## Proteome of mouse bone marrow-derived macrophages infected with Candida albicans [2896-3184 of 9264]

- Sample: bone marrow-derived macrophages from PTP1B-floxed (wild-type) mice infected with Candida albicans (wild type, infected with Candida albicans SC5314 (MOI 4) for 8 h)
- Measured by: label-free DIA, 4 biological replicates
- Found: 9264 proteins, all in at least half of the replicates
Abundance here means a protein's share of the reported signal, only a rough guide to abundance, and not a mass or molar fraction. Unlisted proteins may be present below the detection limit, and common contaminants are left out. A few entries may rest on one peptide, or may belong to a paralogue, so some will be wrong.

Gene name	Name	Organism	Share (ppm)
Aup1	Lipid droplet-regulating VLDL assembly factor AUP1	Mus musculus	29
Srxn1	Sulfiredoxin-1	Mus musculus	29
Arhgef10l	Rho guanine nucleotide exchange factor 10-like protein	Mus musculus	29
Dglucy	D-glutamate cyclase, mitochondrial	Mus musculus	29
Dhcr24	Delta(24)-sterol reductase	Mus musculus	29
LAP3	Cysteine proteinase 1, mitochondrial	Candida albicans	29
SGT1	Co-chaperone	Candida albicans	29
Bop1	Ribosome biogenesis protein BOP1	Mus musculus	29
TOM1	HECT-type E3 ubiquitin transferase	Candida albicans	29
Agk	Acylglycerol kinase, mitochondrial	Mus musculus	29
Aldh6a1	Methylmalonate-semialdehyde/malonate-semialdehyde dehydrogenase [acylating], mitochondrial	Mus musculus	29
Pirb	Paired immunoglobulin-like receptor B	Mus musculus	29
Ndufa13	NADH dehydrogenase [ubiquinone] 1 alpha subcomplex subunit 13	Mus musculus	29
Timm44	Mitochondrial import inner membrane translocase subunit TIM44	Mus musculus	29
Arpp19	cAMP-regulated phosphoprotein 19	Mus musculus	29
Evi2b	Protein EVI2B	Mus musculus	29
Ndufb9	NADH dehydrogenase [ubiquinone] 1 beta subcomplex subunit 9	Mus musculus	29
Vps26c	Vacuolar protein sorting-associated protein 26C	Mus musculus	29
Tbc1d17	TBC1 domain family member 17	Mus musculus	29
Timm50	Mitochondrial import inner membrane translocase subunit TIM50	Mus musculus	29
Cadm1	Cell adhesion molecule 1	Mus musculus	29
Acot13	Acyl-coenzyme A thioesterase 13	Mus musculus	29
Setd3	Actin-histidine N-methyltransferase	Mus musculus	29
Hmgn2	Non-histone chromosomal protein HMG-17	Mus musculus	29
Igbp1	Immunoglobulin-binding protein 1	Mus musculus	29
Plxna1	Plexin-A1	Mus musculus	29
Preb	Guanine nucleotide-exchange factor SEC12	Mus musculus	29
Ctbp2	C-terminal-binding protein 2	Mus musculus	29
Gorasp2	Golgi reassembly-stacking protein 2	Mus musculus	29
Eif4g3	Eukaryotic translation initiation factor 4 gamma 3	Mus musculus	29
MGE1	GrpE protein homolog	Candida albicans	29
Mospd2	Motile sperm domain-containing protein 2	Mus musculus	29
Arl6ip1	ADP-ribosylation factor-like protein 6-interacting protein 1	Mus musculus	29
orf19.7152	Tryptophan synthase beta chain-like PALP domain-containing protein	Candida albicans	29
VMA10	V-type proton ATPase subunit G	Candida albicans	29
Hgsnat	Heparan-alpha-glucosaminide N-acetyltransferase	Mus musculus	29
Pycr2	Pyrroline-5-carboxylate reductase 2	Mus musculus	29
Tor4a	Torsin-4A	Mus musculus	29
Ociad1	OCIA domain-containing protein 1	Mus musculus	29
Gbp2	Guanylate-binding protein 2	Mus musculus	29
Dhcr7	7-dehydrocholesterol reductase	Mus musculus	29
BNA4	Kynurenine 3-monooxygenase	Candida albicans	29
Nolc1	Nucleolar and coiled-body phosphoprotein 1	Mus musculus	29
Elmo2	Engulfment and cell motility protein 2	Mus musculus	29
Vps25	Vacuolar protein-sorting-associated protein 25	Mus musculus	29
Csnk2a2	Casein kinase II subunit alpha'	Mus musculus	29
Vps50	Syndetin	Mus musculus	29
SNU13	13 kDa ribonucleoprotein-associated protein	Candida albicans	28
Abcc3	ATP-binding cassette sub-family C member 3	Mus musculus	28
Map2k3	Dual specificity mitogen-activated protein kinase kinase 3	Mus musculus	28
Slc12a7	Solute carrier family 12 member 7	Mus musculus	28
GLO1	Lactoylglutathione lyase	Candida albicans	28
Nat10	RNA cytidine acetyltransferase	Mus musculus	28
Rassf2	Ras association domain-containing protein 2	Mus musculus	28
Esyt2	Extended synaptotagmin-2	Mus musculus	28
Sec24d	Q6Sec24 related gene family, member D (S. cerevisiae)	Mus musculus	28
Atm	Serine-protein kinase ATM	Mus musculus	28
orf19.8335	Septicolysin	Candida albicans	28
Cdk1	Cyclin-dependent kinase 1	Mus musculus	28
MRPL3	Mitochondrial 54S ribosomal protein YmL3	Candida albicans	28
Nlrp3	NACHT, LRR and PYD domains-containing protein 3	Mus musculus	28
Ttc38	Tetratricopeptide repeat protein 38	Mus musculus	28
Thumpd1	THUMP domain-containing protein 1	Mus musculus	28
Commd2	COMM domain-containing protein 2	Mus musculus	28
Atp6v1b1	V-type proton ATPase subunit B, kidney isoform	Mus musculus	28
MCA1	Metacaspase-1	Candida albicans	28
Vps36	Vacuolar protein-sorting-associated protein 36	Mus musculus	28
Psme3	Proteasome activator complex subunit 3	Mus musculus	28
orf19.10984	Mitochondrial 37S ribosomal protein RSM23	Candida albicans	28
Plekho1	Pleckstrin homology domain-containing family O member 1	Mus musculus	28
Nfxl1	E9Q8Nuclear transcription factor, X-box binding-like 1	Mus musculus	28
Fkbp8	Peptidyl-prolyl cis-trans isomerase FKBP8	Mus musculus	28
CCM1	Mitochondrial 15S rRNA processing factor CCM1	Candida albicans	28
Pin1	Peptidyl-prolyl cis-trans isomerase NIMA-interacting 1	Mus musculus	28
Tnpo3	Transportin-3	Mus musculus	28
Nup160	Nuclear pore complex protein Nup160	Mus musculus	28
Cdk5	Cyclin-dependent kinase 5	Mus musculus	28
Ppp4r1	Serine/threonine-protein phosphatase 4 regulatory subunit 1	Mus musculus	28
Cox5b	Cytochrome c oxidase subunit 5B, mitochondrial	Mus musculus	28
Mrpl12	Large ribosomal subunit protein bL12m	Mus musculus	28
H2ac20/Hist2h2aa1	Histone H2A type 2-C	Mus musculus	28
Snx30	Sorting nexin-30	Mus musculus	28
Dynlt1	Dynein light chain Tctex-type 1	Mus musculus	28
Sdf4	45 kDa calcium-binding protein	Mus musculus	28
Smap	Small acidic protein	Mus musculus	28
Ifih1	Interferon-induced helicase C domain-containing protein 1	Mus musculus	28
Cnpy3	Protein canopy homolog 3	Mus musculus	28
Lig1	DNA ligase 1	Mus musculus	28
orf19.6828.1	Translocon subunit	Candida albicans	28
Prkar2a	cAMP-dependent protein kinase type II-alpha regulatory subunit	Mus musculus	27
CCS1	Superoxide dismutase 1 copper chaperone	Candida albicans	27
ALD6	methylmalonate-semialdehyde dehydrogenase (CoA acylating)	Candida albicans	27
Ndufs8	NADH dehydrogenase [ubiquinone] iron-sulfur protein 8, mitochondrial	Mus musculus	27
Stk38	Serine/threonine-protein kinase 38	Mus musculus	27
orf19.13501	Glucose-signaling factor 2	Candida albicans	27
RPT4	Proteasome regulatory particle base subunit	Candida albicans	27
ARP3	Actin-related protein 3	Candida albicans	27
Prpsap1	Phosphoribosyl pyrophosphate synthase-associated protein 1	Mus musculus	27
orf19.9511	Mitochondrial group I intron splicing factor CCM1	Candida albicans	27
Rcn2	Reticulocalbin-2	Mus musculus	27
P2rx7	P2X purinoceptor 7	Mus musculus	27
Ccl9	C-C motif chemokine 9	Mus musculus	27
Ddx18	ATP-dependent RNA helicase DDX18	Mus musculus	27
ILV1	Threonine dehydratase	Candida albicans	27
Srsf5	Serine/arginine-rich splicing factor 5	Mus musculus	27
orf19.5079.1	NADH dehydrogenase [ubiquinone] 1 alpha subcomplex subunit 13	Candida albicans	27
TRP3	Multifunctional tryptophan biosynthesis protein	Candida albicans	27
Cttnbp2nl	CTTNBP2 N-terminal-like protein	Mus musculus	27
orf19.8584	ribose-phosphate diphosphokinase	Candida albicans	27
Mtch1	Mitochondrial carrier homolog 1	Mus musculus	27
orf19.9809	Putative phosphoric monoester hydrolase	Candida albicans	27
SUI1	Translation initiation factor eIF1	Candida albicans	27
Gtpbp4	GTP-binding protein 4	Mus musculus	27
Ndufs6	NADH dehydrogenase [ubiquinone] iron-sulfur protein 6, mitochondrial	Mus musculus	27
Arhgap4	B1Rho GTPase activating protein 4	Mus musculus	27
Ptpn12	Tyrosine-protein phosphatase non-receptor type 12	Mus musculus	27
orf19.5114.1	Uncharacterized protein	Candida albicans	27
Ptprj	Receptor-type tyrosine-protein phosphatase eta	Mus musculus	27
Elovl1	Very long chain fatty acid elongase 1	Mus musculus	27
Crlf3	Cytokine receptor-like factor 3	Mus musculus	27
BAT21	Branched-chain-amino-acid aminotransferase	Candida albicans	27
Golga4	Golgin subfamily A member 4	Mus musculus	27
Prpsap2	Phosphoribosyl pyrophosphate synthase-associated protein 2	Mus musculus	27
RSC8	RSC chromatin remodeling complex component	Candida albicans	27
Ethe1	Persulfide dioxygenase ETHE1, mitochondrial	Mus musculus	27
Cpt2	Carnitine O-palmitoyltransferase 2, mitochondrial	Mus musculus	27
Arl11	ADP-ribosylation factor-like protein 11	Mus musculus	27
Ncapd2	Condensin complex subunit 1	Mus musculus	27
Dgkz	Diacylglycerol kinase zeta	Mus musculus	27
Chmp2a	Charged multivesicular body protein 2a	Mus musculus	27
orf19.11949	Succinate dehydrogenase [ubiquinone] cytochrome b small subunit	Candida albicans	27
Fgd3	FYVE, RhoGEF and PH domain-containing protein 3	Mus musculus	27
Parp4	Protein mono-ADP-ribosyltransferase PARP4	Mus musculus	27
Rnps1	RNA-binding protein with serine-rich domain 1	Mus musculus	27
orf19.8128	Mitochondrial 37S ribosomal protein NAM9	Candida albicans	27
Cpsf6	Cleavage and polyadenylation specificity factor subunit 6	Mus musculus	27
Mmut	Methylmalonyl-CoA mutase, mitochondrial	Mus musculus	27
Slc15a4	Solute carrier family 15 member 4	Mus musculus	27
Txndc12	Thioredoxin domain-containing protein 12	Mus musculus	27
Snrpg	Small nuclear ribonucleoprotein G	Mus musculus	27
Sptlc1	Serine palmitoyltransferase 1	Mus musculus	27
Gmds	GDP-mannose 4,6 dehydratase	Mus musculus	27
Apool	MICOS complex subunit Mic27	Mus musculus	27
orf19.9276	SCP2 domain-containing protein	Candida albicans	26
Ndufa12	NADH dehydrogenase [ubiquinone] 1 alpha subcomplex subunit 12	Mus musculus	26
Cd200r1	Cell surface glycoprotein CD200 receptor 1	Mus musculus	26
AIM9	Altered inheritance of mitochondria protein 9, mitochondrial	Candida albicans	26
Sart1	U4/U6.U5 tri-snRNP-associated protein 1	Mus musculus	26
Nmral1	NmrA-like family domain-containing protein 1	Mus musculus	26
Spg21	Maspardin	Mus musculus	26
Thoc2	THO complex subunit 2	Mus musculus	26
Far1	Fatty acyl-CoA reductase 1	Mus musculus	26
Erlin1	Erlin-1	Mus musculus	26
STE24	CAAX prenyl protease	Candida albicans	26
Irf2bp2	Interferon regulatory factor 2-binding protein 2	Mus musculus	26
Rabgef1	Rab5 GDP/GTP exchange factor	Mus musculus	26
DOT5	Thioredoxin peroxidase	Candida albicans	26
Acsl3	Fatty acid CoA ligase Acsl3	Mus musculus	26
NEP1	18S rRNA pseudouridine methyltransferase	Candida albicans	26
Ctdp1	RNA polymerase II subunit A C-terminal domain phosphatase	Mus musculus	26
ERG251	Erg251p	Candida albicans	26
Scly	Selenocysteine lyase	Mus musculus	26
UTP10	U3 small nucleolar RNA-associated protein 10	Candida albicans	26
HCH1	Hch1p	Candida albicans	26
Ube2q1	Ubiquitin-conjugating enzyme E2 Q1	Mus musculus	26
MSS51	Mss51p	Candida albicans	26
Bola2	BolA-like protein 2	Mus musculus	26
Snw1	SNW domain-containing protein 1	Mus musculus	26
Btaf1	E9B-TFIID TATA-box binding protein associated factor 1	Mus musculus	26
AHA1	Aha1p	Candida albicans	26
Fes	Tyrosine-protein kinase Fes/Fps	Mus musculus	26
orf19.10181	XPG-I domain-containing protein	Candida albicans	26
Prpf40a	Pre-mRNA-processing factor 40 homolog A	Mus musculus	26
Atad3a	ATPase family AAA domain-containing protein 3A	Mus musculus	26
Lancl2	LanC-like protein 2	Mus musculus	26
Dhdh	Trans-1,2-dihydrobenzene-1,2-diol dehydrogenase	Mus musculus	26
Rasal3	RAS protein activator like-3	Mus musculus	26
Aftph	Aftiphilin	Mus musculus	26
Pdlim2	PDZ and LIM domain protein 2	Mus musculus	26
Dnajc8	DnaJ homolog subfamily C member 8	Mus musculus	26
Paox	Peroxisomal N(1)-acetyl-spermine/spermidine oxidase	Mus musculus	26
Mtarc2	Mitochondrial amidoxime reducing component 2	Mus musculus	26
Mtm1	Myotubularin	Mus musculus	26
Endod1	Endonuclease domain-containing 1 protein	Mus musculus	26
Ppm1h	Protein phosphatase 1H	Mus musculus	26
Pid1	PTB-containing, cubilin and LRP1-interacting protein	Mus musculus	26
orf19.8687	NTF2 domain-containing protein	Candida albicans	26
Bloc1s5	Biogenesis of lysosome-related organelles complex 1 subunit 5	Mus musculus	26
Vps33b	Vacuolar protein sorting-associated protein 33B	Mus musculus	26
Dhrs4	Dehydrogenase/reductase SDR family member 4	Mus musculus	26
Taok1	Serine/threonine-protein kinase TAO1	Mus musculus	26
Mark2	Serine/threonine-protein kinase MARK2	Mus musculus	26
Syne3	Nesprin-3	Mus musculus	26
Safb	Scaffold attachment factor B1	Mus musculus	26
Nudt2	Bis(5'-nucleosyl)-tetraphosphatase [asymmetrical]	Mus musculus	26
Sdhc	Succinate dehydrogenase cytochrome b560 subunit, mitochondrial	Mus musculus	26
Ppp2r1b	Serine/threonine-protein phosphatase 2A 65 kDa regulatory subunit A beta isoform	Mus musculus	26
Lyst	Lysosomal-trafficking regulator	Mus musculus	26
NTF2	Nuclear transport factor 2	Candida albicans	26
Pbdc1	Protein PBDC1	Mus musculus	26
RAC1	Rho family GTPase	Candida albicans	26
GAL10	Bifunctional UDP-glucose 4-epimerase/aldose 1-epimerase	Candida albicans	25
SNF1	non-specific serine/threonine protein kinase	Candida albicans	25
NAT10	RNA cytidine acetyltransferase	Candida albicans	25
MEU1	S-methyl-5'-thioadenosine phosphorylase	Candida albicans	25
Stxbp1	Syntaxin-binding protein 1	Mus musculus	25
Dhx29	ATP-dependent RNA helicase DHX29	Mus musculus	25
Cblb	E3 ubiquitin-protein ligase CBL-B	Mus musculus	25
Syn1	Synapsin-1	Mus musculus	25
Vps28	Vacuolar protein sorting-associated protein 28 homolog	Mus musculus	25
Cul4b	Cullin-4B	Mus musculus	25
Uqcrb	Cytochrome b-c1 complex subunit 7	Mus musculus	25
Gtf2i	General transcription factor II-I	Mus musculus	25
Dis3	Exosome complex exonuclease RRP44	Mus musculus	25
Vbp1	Prefoldin subunit 3	Mus musculus	25
Arl3	ADP-ribosylation factor-like protein 3	Mus musculus	25
Map2k2	Dual specificity mitogen-activated protein kinase kinase 2	Mus musculus	25
orf19.6867	Cytochrome b5 heme-binding domain-containing protein	Candida albicans	25
PTC2	Type 2C protein phosphatase	Candida albicans	25
RFA2	Rfa2p	Candida albicans	25
orf19.13456	Complex 1 LYR protein domain-containing protein	Candida albicans	25
Nbeal2	Neurobeachin-like protein 2	Mus musculus	25
Comtd1	Catechol O-methyltransferase domain-containing protein 1	Mus musculus	25
orf19.12829	Uroporphyrinogen decarboxylase	Candida albicans	25
ARC35	Arp2/3 complex 34 kDa subunit	Candida albicans	25
NOP7	Pescadillo homolog	Candida albicans	25
Prpf4	U4/U6 small nuclear ribonucleoprotein Prp4	Mus musculus	25
Mrto4	mRNA turnover protein 4 homolog	Mus musculus	25
Ldlrap1	Low density lipoprotein receptor adapter protein 1	Mus musculus	25
Akap10	A-kinase anchor protein 10, mitochondrial	Mus musculus	25
Necap1	Adaptin ear-binding coat-associated protein 1	Mus musculus	25
Tiprl	TIP41-like protein	Mus musculus	25
ARX1	Probable metalloprotease ARX1	Candida albicans	25
RSP5	E3 ubiquitin-protein ligase	Candida albicans	25
NAB3	Nab3p	Candida albicans	25
Slc31a1	High affinity copper uptake protein 1	Mus musculus	25
Trnt1	CCA tRNA nucleotidyltransferase 1, mitochondrial	Mus musculus	25
ZPR1	Zinc finger-containing protein	Candida albicans	25
Hspa14	Heat shock 70 kDa protein 14	Mus musculus	25
Skic8	Superkiller complex protein 8	Mus musculus	25
Ppp2r5d	Q7Serine/threonine-protein phosphatase 2A 56 kDa regulatory subunit	Mus musculus	25
Gda	Guanine deaminase	Mus musculus	25
Dbt	Lipoamide acyltransferase component of branched-chain alpha-keto acid dehydrogenase complex, mitochondrial	Mus musculus	25
CRN1	Coronin	Candida albicans	25
Herc4	Probable E3 ubiquitin-protein ligase HERC4	Mus musculus	25
Trip10	Cdc42-interacting protein 4	Mus musculus	25
DBP3	ATP-dependent RNA helicase DBP3	Candida albicans	25
orf19.11979	DUF1014-domain-containing protein	Candida albicans	25
Igtp	Immunity-related GTPase family M protein 3	Mus musculus	25
RSR1	Ras family GTPase	Candida albicans	25
CTA3	Cta3p	Candida albicans	25
Plcb3	1-phosphatidylinositol 4,5-bisphosphate phosphodiesterase beta-3	Mus musculus	25
Usp39	Ubiquitin carboxyl-terminal hydrolase 39	Mus musculus	25
TAF14	TATA-binding protein-associated factor	Candida albicans	25
Sp100	Nuclear autoantigen Sp-100	Mus musculus	25
RKI1	Ribose-5-phosphate isomerase	Candida albicans	25
PST2	NAD(P)H quinone oxidoreductase PST2	Candida albicans	25
CAALFM_C502400WA	Acyl-protein thioesterase 1	Candida albicans	25
YPT52	Rab family GTPase	Candida albicans	25
Gnl3	Guanine nucleotide-binding protein-like 3	Mus musculus	25
orf19.3782.2	MICOS complex subunit MIC10	Candida albicans	25
Ankrd44	Serine/threonine-protein phosphatase 6 regulatory ankyrin repeat subunit B	Mus musculus	25
Smc4	Structural maintenance of chromosomes protein 4	Mus musculus	25
Gfm1	Elongation factor G, mitochondrial	Mus musculus	25
Ago2	Protein argonaute-2	Mus musculus	25
Kpna1	Importin subunit alpha-5	Mus musculus	25
orf19.8800	Phosphatidylinositol-binding protein	Candida albicans	25
Pdlim4	PDZ and LIM domain protein 4	Mus musculus	25
Tex264	Testis-expressed protein 264 homolog	Mus musculus	25
Lrrc40	Leucine-rich repeat-containing protein 40	Mus musculus	24
PRE4	Proteasome subunit beta	Candida albicans	24
RPN12	Proteasome regulatory particle lid subunit	Candida albicans	24
orf19.10441	PH domain-containing protein	Candida albicans	24
GBP2	Single-stranded telomeric DNA-binding/mRNA-binding protein	Candida albicans	24
Folr2	Folate receptor beta	Mus musculus	24
Nup50	Nuclear pore complex protein Nup50	Mus musculus	24
Nup107	Nuclear pore complex protein Nup107	Mus musculus	24
Cds2	Phosphatidate cytidylyltransferase 2	Mus musculus	24
Bmp2k	BMP-2-inducible protein kinase	Mus musculus	24
Banf1	Barrier-to-autointegration factor	Mus musculus	24
Ndufv2	NADH dehydrogenase [ubiquinone] flavoprotein 2, mitochondrial	Mus musculus	24
Luc7l	Putative RNA-binding protein Luc7-like 1	Mus musculus	24
Tacc1	Transforming acidic coiled-coil-containing protein 1	Mus musculus	24
Glul	Glutamine synthetase	Mus musculus	24
HAS1	ATP-dependent RNA helicase HAS1	Candida albicans	24
orf19.12751	HotDog ACOT-type domain-containing protein	Candida albicans	24
Myl12a	Q6Myosin, light chain 12A, regulatory, non-sarcomeric	Mus musculus	24
Pes1	Pescadillo homolog	Mus musculus	24
MRPS9	Small ribosomal subunit protein uS9m	Candida albicans	24